Title: Bos taurus MYL9, Myosin regulatory light polypeptide 9

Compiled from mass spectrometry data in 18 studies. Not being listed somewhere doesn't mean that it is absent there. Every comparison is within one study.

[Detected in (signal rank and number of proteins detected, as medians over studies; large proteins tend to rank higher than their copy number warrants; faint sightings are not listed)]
soft palate epithelial cells (Bos taurus with Foot-and-mouth disease virus): no. 36 of 2400 (1 study)
endometrial epithelial cells: no. 81 of 1700 (1 study)
MDBK cells: no. 290 of 3100 (1 study)
MDBK cells (Bos taurus with Caprine alphaherpesvirus 1): no. 340 of 3100 (1 study)
arcuate nucleus: no. 480 of 4300 (1 study)
rumen wall: no. 180 of 560 (1 study)
blastocyst: no. 520 of 2200 (2 studies, 240 to 800)
kidney: no. 830 of 5200 (1 study)
rumen epithelium: no. 640 of 3000 (1 study)
granulosa cells: no. 760 of 4100 (1 study)
myoblasts: no. 980 of 4800 (1 study)
cerebral cortex: no. 530 of 1200 (1 study)
peripheral blood lymphocytes: no. 730 of 1900 (1 study)
testis: no. 1600 of 4400 (1 study)
corpus luteum: no. 1100 of 1700 (1 study)

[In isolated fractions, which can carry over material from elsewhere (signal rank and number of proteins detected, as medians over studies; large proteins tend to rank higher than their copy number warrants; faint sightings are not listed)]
ovarian medulla, decellularized extracellular matrix: no. 35 of 2200 (1 study)
oviduct, decellularized extracellular matrix: no. 38 of 2500 (1 study)
ovarian cortex, decellularized extracellular matrix: no. 35 of 1900 (1 study)
endometrium, decellularized extracellular matrix: no. 67 of 1900 (1 study)
blood serum, filter-retained particles: no. 120 of 1100 (1 study)

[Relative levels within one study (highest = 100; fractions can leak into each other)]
ovarian medulla decellularized extracellular matrix 100, ovarian cortex decellularized extracellular matrix 84, oviduct decellularized extracellular matrix 80, endometrium decellularized extracellular matrix 28

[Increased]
blastocyst vs 8-12 cell stage [pools of 4 in vivo-developed embryos from Holstein donor cows]: quantified only in blastocyst (n=4)
conventional differentiation medium vs undifferentiated myoblasts in myoblast medium [primary bovine myoblast lines derived from skeletal muscle and expanded in culture]: 2.7x (n=2)

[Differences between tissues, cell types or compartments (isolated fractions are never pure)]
endometrium vs oviduct [Bos taurus decellularized extracellular matrix]: 2.4x lower (n=10)